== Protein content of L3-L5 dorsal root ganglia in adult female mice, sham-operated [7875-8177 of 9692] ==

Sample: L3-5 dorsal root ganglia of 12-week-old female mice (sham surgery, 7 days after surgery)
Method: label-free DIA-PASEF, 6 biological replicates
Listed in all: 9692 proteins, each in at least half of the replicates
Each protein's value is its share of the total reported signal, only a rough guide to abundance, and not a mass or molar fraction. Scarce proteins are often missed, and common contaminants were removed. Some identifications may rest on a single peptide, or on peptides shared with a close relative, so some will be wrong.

Probable ATP-dependent RNA helicase DHX40 (Dhx40): 8.2 ppm; Bifunctional arginine demethylase and lysyl-hydroxylase JMJD6 (Jmjd6): 8.2 ppm; Protein CREG1 (Creg1): 8.2 ppm, found in 5 of 6; Bridging integrator 2 (Bin2): 8.2 ppm; Microsomal triglyceride transfer protein large subunit (Mttp): 8.2 ppm; Histone chaperone ASF1A (Asf1a): 8.2 ppm; Coiled-coil domain-containing protein 97 (Ccdc97): 8.2 ppm; Rab proteins geranylgeranyltransferase component A 2 (Chml): 8.2 ppm; Microtubule-associated serine/threonine-protein kinase 2 (Mast2): 8.2 ppm; T-cell activation inhibitor, mitochondrial (TCAIM): 8.2 ppm; Mothers against decapentaplegic homolog 9 (Smad9): 8.2 ppm; E3 ubiquitin-protein ligase TRIM35 (Trim35): 8.2 ppm; Cyclin-dependent kinase 2-associated protein 1 (Cdk2ap1): 8.2 ppm, found in 4 of 6; Tripartite motif-containing protein 72 (Trim72): 8.2 ppm; DNA-directed RNA polymerase III subunit RPC10 (Polr3k): 8.2 ppm; Glutamate receptor 1 (Gria1/Gria3/Gria4): 8.2 ppm, found in 5 of 6; E3 ubiquitin-protein ligase SIAH1A (Siah1a): 8.2 ppm; Neutral amino acid transporter 9 (Slc38a9): 8.2 ppm; AT-rich interactive domain-containing protein 4B (Arid4b): 8.2 ppm.
Receptor-type tyrosine-protein phosphatase T (Ptprt): 8.2 ppm; TP53-regulated inhibitor of apoptosis 1 (Triap1): 8.2 ppm; Sterile alpha motif domain-containing protein 14 (Samd14): 8.2 ppm; Lysine-specific demethylase 5C (Kdm5c): 8.2 ppm; Forkhead box protein O1 (Foxo1): 8.2 ppm; Myocilin (Myoc): 8.2 ppm; Nicotinamide riboside kinase 1 (Nmrk1): 8.1 ppm; N-acetylmuramoyl-L-alanine amidase (Pglyrp2): 8.1 ppm; FLYWCH-type zinc finger-containing protein 1 (Flywch1): 8.1 ppm; Synaptophysin-like protein 2 (Sypl2): 8.1 ppm, found in 4 of 6; F-box only protein 25 (Fbxo25): 8.1 ppm, found in 5 of 6; AMMECR1-like protein (Ammecr1l): 8.1 ppm; Transmembrane ascorbate-dependent reductase CYB561 (Cyb561): 8.1 ppm, found in 5 of 6; Copine-9 (Cpne9): 8.1 ppm; Transcription regulator protein BACH1 (Bach1): 8.1 ppm; Mucolipin-1 (Mcoln1): 8.1 ppm; Protein LTV1 homolog (Ltv1): 8.1 ppm; Protein tweety homolog 2 (Ttyh2): 8.1 ppm; Enoyl-CoA hydratase domain-containing protein 3, mitochondrial (Echdc3): 8.1 ppm.
N-acyl-phosphatidylethanolamine-hydrolyzing phospholipase D (Napepld): 8.1 ppm; Zinc finger protein with KRAB and SCAN domains 1 (Zkscan1): 8.1 ppm; Transcription factor MafG (Mafg): 8.1 ppm, found in 4 of 6; Transcription termination factor 2 (Ttf2): 8.1 ppm; Zinc finger protein 771 (Znf771): 8.1 ppm; Zinc phosphodiesterase ELAC protein 1 (Elac1): 8.1 ppm; Sorting nexin-11 (Snx11): 8.1 ppm; Calmodulin-lysine N-methyltransferase (Camkmt): 8.1 ppm; Serum amyloid P-component (Apcs): 8.1 ppm; Alpha-1,3-galactosyltransferase 2 (A3galt2): 8.1 ppm; Tectonic-2 (Tctn2): 8.1 ppm; Liprin-beta-2 (Ppfibp2): 8 ppm; TBC1 domain family member 1 (Tbc1d1): 8 ppm; Polyhomeotic-like protein 3 (Phc3): 8 ppm; AP-4 complex accessory subunit Tepsin (Tepsin): 8 ppm; Retinoic acid receptor RXR-alpha (Rxra): 8 ppm; Sprouty-related, EVH1 domain-containing protein 1 (Spred1): 8 ppm; Electron transfer flavoprotein regulatory factor 1 (Etfrf1): 8 ppm; Transcription factor HIVEP2 (Hivep2): 8 ppm.
Polyamine deacetylase HDAC10 (Hdac10): 8 ppm; Integrator complex subunit 12 (Ints12): 8 ppm; Kelch-like protein 29 (Klhl29): 8 ppm; Ubiquitin thioesterase OTUB2 (Otub2): 8 ppm; Pre-mRNA-splicing factor SLU7 (Slu7): 8 ppm; Integrator complex subunit 8 (Ints8): 8 ppm; Cathepsin O (Ctso): 8 ppm, found in 4 of 6; Coiled-coil domain-containing protein 126 (Ccdc126): 8 ppm; Protein Wiz (Wiz): 8 ppm; Sodium/calcium exchanger 3 (Slc8a3): 8 ppm, found in 3 of 6; KAT8 regulatory NSL complex subunit 3 (Kansl3): 8 ppm; Thyroxine-binding globulin (Serpina7): 8 ppm, found in 5 of 6; TBC1 domain family member 14 (Tbc1d14): 8 ppm, found in 5 of 6; Repressor of RNA polymerase III transcription MAF1 homolog (Maf1): 8 ppm; Ryanodine receptor 1 (Ryr1/Ryr2): 8 ppm; PH domain leucine-rich repeat-containing protein phosphatase 2 (Phlpp2): 8 ppm; Protein PTHB1 (Bbs9): 8 ppm; Solute carrier organic anion transporter family member 2B1 (Slco2b1): 8 ppm; SAGA-associated factor 29 (Sgf29): 8 ppm.
RPA-interacting protein (Rpain): 7.9 ppm, found in 5 of 6; Platelet glycoprotein Ib alpha chain (Gp1ba): 7.9 ppm, found in 5 of 6; cAMP-dependent protein kinase inhibitor gamma (Pkig): 7.9 ppm, found in 5 of 6; Chromatin modification-related protein MEAF6 (Meaf6): 7.9 ppm, found in 5 of 6; Tyrosine-protein kinase JAK2 (Jak2): 7.9 ppm; Cystin-1 (Cys1): 7.9 ppm; T-box transcription factor TBX2 (Tbx2): 7.9 ppm, found in 5 of 6; Nitric oxide synthase 3 (Nos3): 7.9 ppm; DnaJ homolog subfamily C member 28 (Dnajc28): 7.9 ppm; Lipolysis-stimulated lipoprotein receptor (Lsr): 7.9 ppm; Paraneoplastic antigen Ma2 homolog (Pnma2): 7.9 ppm; Spermatogenesis-associated protein 2 (Spata2): 7.9 ppm; Adhesion G protein-coupled receptor E1 (Adgre1): 7.9 ppm, found in 5 of 6; Phenazine biosynthesis-like domain-containing protein 2 (Pbld2): 7.9 ppm; Nuclear receptor 2C2-associated protein (Nr2c2ap): 7.9 ppm; Biorientation of chromosomes in cell division protein 1 (Bod1/Bod1l): 7.9 ppm; 2-oxoadipate dehydrogenase complex component E1 (Dhtkd1): 7.9 ppm, found in 5 of 6; Chondroitin sulfate N-acetylgalactosaminyltransferase 2 (Csgalnact2): 7.9 ppm; Transmembrane protein 208 (Tmem208): 7.9 ppm.
Signal peptide peptidase-like 2B (Sppl2b): 7.9 ppm, found in 5 of 6; MRG/MORF4L-binding protein (Mrgbp): 7.9 ppm; ADP-ribosylation factor-like protein 4C (Arl4c): 7.9 ppm; Cyclin-dependent kinase 13 (Cdk13): 7.9 ppm; Presenilin-2 (Psen2): 7.9 ppm; Protein shisa-3 homolog (Shisa3): 7.9 ppm; Transcription initiation factor TFIID subunit 7 (Taf7): 7.9 ppm; Kelch domain-containing protein 10 (Klhdc10): 7.9 ppm; DNA polymerase delta subunit 3 (Pold3): 7.8 ppm; Splicing factor Cactin (Cactin): 7.8 ppm; DDB1- and CUL4-associated factor 10 (Dcaf10): 7.8 ppm; Serine/threonine-protein kinase RIO2 (Riok2): 7.8 ppm, found in 5 of 6; Arylsulfatase G (Arsg): 7.8 ppm; Insulin-like growth factor-binding protein 4 (Igfbp4): 7.8 ppm; Microfibrillar-associated protein 3-like (Mfap3l): 7.8 ppm, found in 5 of 6; F-box only protein 28 (Fbxo28): 7.8 ppm; Histone H3-like centromeric protein A (Cenpa): 7.8 ppm, found in 5 of 6; E3 ubiquitin-protein ligase RLIM (Rlim): 7.8 ppm; AT-rich interactive domain-containing protein 2 (Arid2): 7.8 ppm.
Centrosome-associated protein 350 (Cep350): 7.8 ppm; Thromboxane A2 receptor (Tbxa2r): 7.8 ppm, found in 5 of 6; CREB-regulated transcription coactivator 2 (Crtc2): 7.8 ppm; Alpha-N-acetylneuraminide alpha-2,8-sialyltransferase (St8sia1): 7.8 ppm; Type-1 angiotensin II receptor-associated protein (Agtrap): 7.8 ppm, found in 5 of 6; Palmitoyltransferase ZDHHC5 (Zdhhc5): 7.8 ppm; Synaptoporin (Synpr): 7.8 ppm, found in 4 of 6; Histone acetyltransferase KAT5 (Kat5): 7.8 ppm, found in 5 of 6; Cryptochrome-1 (Cry1/Cry2): 7.8 ppm; Tetratricopeptide repeat protein 14 (Ttc14): 7.8 ppm, found in 5 of 6; Rho GTPase-activating protein 7 (Dlc1): 7.8 ppm; Inhibitor of nuclear factor kappa-B kinase subunit alpha (Chuk): 7.8 ppm; Nuclear factor related to kappa-B-binding protein (Nfrkb): 7.8 ppm; Protein N-terminal asparagine amidohydrolase (Ntan1): 7.8 ppm; CST complex subunit TEN1 (Ten1): 7.8 ppm; Transmembrane protein 242 (Tmem242): 7.8 ppm, found in 5 of 6; NF-kappa-B inhibitor alpha (Nfkbia): 7.8 ppm; Roundabout homolog 2 (Robo2): 7.8 ppm; Kelch-like protein 20 (Klhl20): 7.8 ppm.
Inactive phospholipase C-like protein 2 (Plcl2): 7.8 ppm; Formin-binding protein 4 (Fnbp4): 7.7 ppm; Centrosomal protein 43 (Cep43): 7.7 ppm; Ubiquitin-conjugating enzyme E2 Q2 (Ube2q2): 7.7 ppm; Guanine nucleotide-binding protein G(I)/G(S)/G(O) subunit gamma-11 (Gng11): 7.7 ppm; DNA/RNA-binding protein KIN17 (Kin): 7.7 ppm; Signal peptide peptidase-like 3 (Sppl3): 7.7 ppm; m7GpppN-mRNA hydrolase NUDT17 (Nudt17): 7.7 ppm; MOB kinase activator 3A (Mob3a): 7.7 ppm; E3 ubiquitin-protein ligase ZFP91 (Zfp91): 7.7 ppm; Matrilin-4 (Matn4): 7.7 ppm; Prolyl 3-hydroxylase 3 (P3h3): 7.7 ppm; Protein fantom (Rpgrip1l): 7.7 ppm; Rhophilin-2 (Rhpn2): 7.7 ppm; RNA-binding protein 12B-B (Rbm12b2): 7.7 ppm; Ran-binding protein 17 (Ranbp17/Xpo7): 7.7 ppm, found in 4 of 6; ARL14 effector protein (Arl14ep): 7.7 ppm; Murinoglobulin-2 (Mug2): 7.7 ppm, found in 5 of 6; Nucleolar complex protein 4 homolog (Noc4l): 7.7 ppm.
Putative E3 ubiquitin-protein ligase UBR7 (Ubr7): 7.7 ppm; Tubulin gamma-2 chain (Tubg2): 7.7 ppm, found in 5 of 6; Triadin (Trdn): 7.7 ppm, found in 3 of 6; Centrosomal protein of 290 kDa (Cep290): 7.7 ppm; RCC1-like G exchanging factor-like protein (Rcc1l): 7.7 ppm; Mediator of RNA polymerase II transcription subunit 7 (Med7): 7.7 ppm; DNA polymerase subunit gamma-1 (Polg): 7.7 ppm; E2F-associated phosphoprotein (Eapp): 7.7 ppm; Protein sidekick-2 (Sdk2): 7.7 ppm; Angiomotin (Amot): 7.7 ppm; Small integral membrane protein 14 (Smim14): 7.6 ppm; POU domain, class 3, transcription factor 2 (Pou3f2): 7.6 ppm; Biogenesis of lysosome-related organelles complex 1 subunit 4 (Bloc1s4): 7.6 ppm; Endothelin-converting enzyme 2 (Ece2): 7.6 ppm; Ethanolaminephosphotransferase 1 (Selenoi): 7.6 ppm; Biogenesis of lysosome-related organelles complex 1 subunit 3 (Bloc1s3): 7.6 ppm; Chemokine-like protein TAFA-2 (Tafa2): 7.6 ppm; Interferon-stimulated gene 20 kDa protein (Isg20): 7.6 ppm; Surfeit locus protein 2 (Surf2): 7.6 ppm.
Zinc finger X-chromosomal protein (Zfx): 7.6 ppm; Peptide deformylase, mitochondrial (Pdf): 7.6 ppm; Translocating chain-associated membrane protein 1-like 1 (Tram1l1): 7.6 ppm; rRNA N(6)-adenosine-methyltransferase METTL5 (Mettl5): 7.6 ppm; Pseudouridylate synthase RPUSD2 (Rpusd2): 7.6 ppm; Multiple C2 and transmembrane domain-containing protein 2 (Mctp2): 7.6 ppm; Protection of telomeres protein 1 (Pot1): 7.6 ppm; Zinc finger protein 277 (Znf277): 7.6 ppm; Histone-lysine N-methyltransferase 2B (Kmt2b): 7.6 ppm, found in 5 of 6; CD177 antigen (Cd177): 7.6 ppm; Chromodomain-helicase-DNA-binding protein 9 (Chd9): 7.6 ppm; Sp110 nuclear body protein (Sp110): 7.6 ppm; Protein TASOR (Tasor): 7.6 ppm; Serine/threonine-protein kinase VRK2 (Vrk2): 7.6 ppm; IQ domain-containing protein E (Iqce): 7.6 ppm; Structural maintenance of chromosomes protein 5 (Smc5): 7.6 ppm; LIM domain-containing protein ajuba (Ajuba): 7.6 ppm, found in 3 of 6; Sin3 histone deacetylase corepressor complex component SDS3 (Suds3): 7.6 ppm; Bcl-2 homologous antagonist/killer (Bak1): 7.6 ppm.
Major facilitator superfamily domain-containing protein 9 (Mfsd9): 7.6 ppm; E3 SUMO-protein ligase CBX4 (Cbx4): 7.6 ppm; U3 small nucleolar RNA-associated protein 25 homolog (Utp25): 7.6 ppm; 1-acylglycerol-3-phosphate O-acyltransferase ABHD5 (Abhd5): 7.5 ppm; C->U-editing enzyme APOBEC-2 (Apobec2): 7.5 ppm, found in 5 of 6; CAAX prenyl protease 2 (Rce1): 7.5 ppm; tRNA wybutosine-synthesizing protein 3 homolog (Tyw3): 7.5 ppm, found in 5 of 6; Anaphase-promoting complex subunit CDC26 (Cdc26): 7.5 ppm; Serine/threonine-protein kinase Sgk3 (Sgk3): 7.5 ppm; Serine dehydratase-like (Sdsl): 7.5 ppm; Mediator of RNA polymerase II transcription subunit 13 (Med13): 7.5 ppm; Leptin receptor (Lepr): 7.5 ppm; COX assembly mitochondrial protein homolog (Cmc1): 7.5 ppm; Villin-like protein (Vill): 7.5 ppm; DIS3-like exonuclease 1 (Dis3l): 7.5 ppm; Chromosome transmission fidelity protein 18 homolog (Chtf18): 7.5 ppm, found in 4 of 6; Golgin-45 (Blzf1): 7.5 ppm; DNA-directed RNA polymerase I subunit RPA34 (Polr1g): 7.5 ppm; Ras-related protein Rab-36 (Rab36): 7.5 ppm.
Polypeptide N-acetylgalactosaminyltransferase 10 (Galnt10): 7.5 ppm; Mitochondrial coenzyme A diphosphatase NUDT8 (Nudt8): 7.5 ppm; Amyloid-beta A4 precursor protein-binding family A member 3 (Apba3): 7.5 ppm; Rho GTPase-activating protein 45 (Arhgap45): 7.4 ppm; Leucine-rich repeat-containing G-protein coupled receptor 4 (Lgr4): 7.4 ppm, found in 5 of 6; Mitogen-activated protein kinase kinase kinase 3 (Map3k3): 7.4 ppm; A disintegrin and metalloproteinase with thrombospondin motifs 16 (Adamts16): 7.4 ppm, found in 4 of 6; TLC domain-containing protein 1 (Tlcd1): 7.4 ppm, found in 5 of 6; Telomere-associated protein RIF1 (Rif1): 7.4 ppm; Steroid receptor RNA activator 1 (Sra1): 7.4 ppm; Tenomodulin (Tnmd): 7.4 ppm; Aminomethyltransferase, mitochondrial (Amt): 7.4 ppm; Receptor-type tyrosine-protein phosphatase kappa (Ptprk): 7.4 ppm; Patatin-like phospholipase domain-containing protein 2 (Pnpla2): 7.4 ppm; Uncharacterized protein KIAA1671 (Kiaa1671): 7.4 ppm; CMP-N-acetylneuraminate-beta-galactosamide-alpha-2,3-sialyltransferase 2 (St3gal2): 7.4 ppm; Zinc finger protein 521 (Znf521): 7.4 ppm; HAUS augmin-like complex subunit 5 (Haus5): 7.4 ppm; Proteoglycan 4 (Prg4): 7.4 ppm, found in 5 of 6.
RING finger and CHY zinc finger domain-containing protein 1 (Rchy1): 7.4 ppm; FAST kinase domain-containing protein 5, mitochondrial (Fastkd5): 7.4 ppm; Tetraspanin-4 (Tspan4): 7.4 ppm; Beta-galactoside alpha-2,6-sialyltransferase 1 (St6gal1): 7.4 ppm; RRP15-like protein (Rrp15): 7.4 ppm; YEATS domain-containing protein 2 (Yeats2): 7.4 ppm; Protein-tyrosine sulfotransferase 2 (Tpst2): 7.4 ppm; Regulating synaptic membrane exocytosis protein 1 (Rims1): 7.4 ppm; Dedicator of cytokinesis protein 8 (Dock8): 7.4 ppm; Transcription initiation factor TFIID subunit 10 (Taf10): 7.4 ppm, found in 5 of 6; Equilibrative nucleoside transporter 3 (Slc29a3): 7.3 ppm; THAP domain-containing protein 11 (Thap11): 7.3 ppm; Zinc finger CCCH-type with G patch domain-containing protein (Zgpat): 7.3 ppm; U3 small nucleolar RNA-associated protein 14 homolog A (Utp14a): 7.3 ppm; Coiled-coil domain-containing protein 30 (Ccdc30): 7.3 ppm, found in 4 of 6; WD repeat-containing protein 75 (Wdr75): 7.3 ppm; Transmembrane protein 130 (Tmem130): 7.3 ppm; Pleckstrin homology-like domain family A member 1 (Phlda1): 7.3 ppm, found in 5 of 6; E3 SUMO-protein ligase EGR2 (Egr2): 7.3 ppm.
Integrin alpha-9 (Itga9): 7.3 ppm; ICOS ligand (Icoslg): 7.3 ppm; Dual specificity protein phosphatase 23 (Dusp23): 7.3 ppm; Adhesion G protein-coupled receptor B3 (Adgrb3): 7.3 ppm; Transcription factor Sp3 (Sp3): 7.3 ppm; Transmembrane protein 14C (Tmem14c): 7.3 ppm, found in 5 of 6; Neuronal tyrosine-phosphorylated phosphoinositide-3-kinase adapter 2 (Nyap2): 7.3 ppm; Sodium-dependent phosphate transporter 1 (Slc20a1): 7.3 ppm; ATP synthase subunit C lysine N-methyltransferase (Atpsckmt): 7.3 ppm; Annexin A10 (Anxa10): 7.3 ppm, found in 3 of 6; Megakaryocyte-associated tyrosine-protein kinase (Matk): 7.3 ppm, found in 4 of 6; DNA-directed RNA polymerase III subunit RPC5 (Polr3e): 7.3 ppm; Transport and Golgi organization protein 6 homolog (Tango6): 7.3 ppm; RING finger and SPRY domain-containing protein 1 (Rspry1): 7.3 ppm, found in 5 of 6; Transcriptional repressor scratch 2 (Scrt2): 7.3 ppm, found in 5 of 6; UDP-glucuronosyltransferase 1A7 (Ugt1a7): 7.3 ppm; Myocyte-specific enhancer factor 2D (Mef2d): 7.3 ppm; Adhesion G-protein coupled receptor G4 (Adgrg4): 7.3 ppm, found in 4 of 6; Lysine-specific demethylase 2A (Kdm2a): 7.3 ppm.
Mitochondrial glycine transporter (Slc25a38): 7.3 ppm; DNA-directed RNA polymerase I subunit RPA2 (Polr1b): 7.3 ppm; Calcium-responsive transactivator (Ss18l1): 7.3 ppm, found in 5 of 6; Receptor-type tyrosine-protein phosphatase O (Ptpro): 7.3 ppm, found in 5 of 6; Low-density lipoprotein receptor-related protein 4 (Lrp4): 7.2 ppm; LysM and putative peptidoglycan-binding domain-containing protein 1 (Lysmd1): 7.2 ppm; Cytoplasmic dynein 2 intermediate chain 1 (Dync2i1): 7.2 ppm; Histone acetyltransferase KAT2B (Kat2b): 7.2 ppm; Leiomodin-1 (Lmod1): 7.2 ppm, found in 5 of 6; Myosin-binding protein H (Mybph): 7.2 ppm, found in 4 of 6; Protein S100-A8 (S100a8): 7.2 ppm, found in 4 of 6; Protein UXT (Uxt): 7.2 ppm, found in 5 of 6; E3 SUMO-protein ligase PIAS3 (Pias3): 7.2 ppm; SPARC-related modular calcium-binding protein 1 (Smoc1): 7.2 ppm; Probable ATP-dependent RNA helicase DDX52 (Ddx52): 7.2 ppm; Endothelin-1 receptor (Ednra): 7.2 ppm, found in 4 of 6; Neurogenic locus notch homolog protein 1 (Notch1/Notch3): 7.2 ppm; Myocardin-related transcription factor A (Mrtfa): 7.2 ppm; Aryl hydrocarbon receptor nuclear translocator (Arnt): 7.2 ppm.
Sterol regulatory element-binding protein 1 (Srebf1): 7.2 ppm; BTB/POZ domain-containing protein KCTD2 (Kctd2): 7.2 ppm, found in 5 of 6; GrpE protein homolog 2, mitochondrial (Grpel2): 7.2 ppm, found in 5 of 6; Solute carrier family 22 member 3 (Slc22a3): 7.2 ppm, found in 5 of 6; Transmembrane protein 59-like (Tmem59l): 7.2 ppm; PHD finger protein 1 (Phf1): 7.2 ppm; Alkylglycerol monooxygenase (Agmo): 7.2 ppm; Pleckstrin homology domain-containing family G member 6 (Plekhg6): 7.2 ppm, found in 5 of 6; Splicing regulator SDE2 (Sde2): 7.2 ppm; Protocadherin beta-14 (Pcdhb14/Pcdhb18/Pcdhb8): 7.2 ppm, found in 5 of 6; U3 small nucleolar ribonucleoprotein protein IMP4 (Imp4): 7.2 ppm; Tetratricopeptide repeat protein 7A (Ttc7a): 7.2 ppm; Metallophosphoesterase MPPED2 (Mpped2): 7.2 ppm; Condensin-2 complex subunit G2 (Ncapg2): 7.2 ppm, found in 3 of 6; Tyrosine-protein kinase ABL1 (Abl1): 7.1 ppm; Bromodomain and WD repeat-containing protein 1 (Brwd1): 7.1 ppm, found in 5 of 6; Mas-related G-protein coupled receptor member D (Mrgprd): 7.1 ppm; Protein SDA1 homolog (Sdad1): 7.1 ppm.